# Histone H1.8 (H1.8) in Mus musculus

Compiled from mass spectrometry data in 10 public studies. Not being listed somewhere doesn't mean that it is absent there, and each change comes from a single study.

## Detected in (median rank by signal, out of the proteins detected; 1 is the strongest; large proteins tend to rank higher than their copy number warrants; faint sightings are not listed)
MII oocytes [no. 930 of 5200 (3 studies, 620 to 1300)]
late 1-cell embryo [no. 1000 of 5200 (2 studies, 640 to 1400)]
oocytes [no. 840 of 3600 (5 studies, 340 to 2100)]
late 2-cell embryo [no. 1900 of 5200 (2 studies, 1400 to 2300)]
oocytes and preimplantation embryos [no. 1300 of 2600 (1 study)]
full-grown oocytes [no. 1300 of 2200 (1 study)]
1-cell embryo [no. 1600 of 2500 (1 study)]

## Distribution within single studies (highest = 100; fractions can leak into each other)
MII oocytes 100, late 1-cell embryo 90, late 2-cell embryo 40
MII oocytes 100, late 1-cell embryo 88, late 2-cell embryo 37, 4-cell embryo 37, down to blastocyst 28

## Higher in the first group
oocytes isolated from mouse ovaries | postnatal day 5 vs day 2 | 2.8x (n=6)
oocytes isolated from mouse ovaries | postnatal day 15 vs day 10 | 2.1x (n=6)

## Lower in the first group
cultured early preimplantation embryos of mice | cycloheximide (12 h) vs untreated (12 h) | 3x (n=2)
late 2-cell embryos of B6D2F1 mice vs late 1-cell embryos of B6D2F1 mice | late 2-cell embryos vs late 1-cell embryos | 2.3x (n=2)
mouse oocytes and preimplantation embryos | late 2-cell embryo vs late 1-cell embryo | 2.3x (n=3)
oocyte-like cells (mini-oocytes) induced in culture from mouse embryonic stem cells vs fully grown oocytes collected from ovaries of mice | 4F mini-oocytes (day 21) vs in vivo fully grown oocytes | 3.6x (n=3)
oocyte-like cells (mini-oocytes) induced in culture from mouse embryonic stem cells vs fully grown oocytes collected from ovaries of mice | 8F mini-oocytes (day 21) vs in vivo fully grown oocytes | 7x (n=3)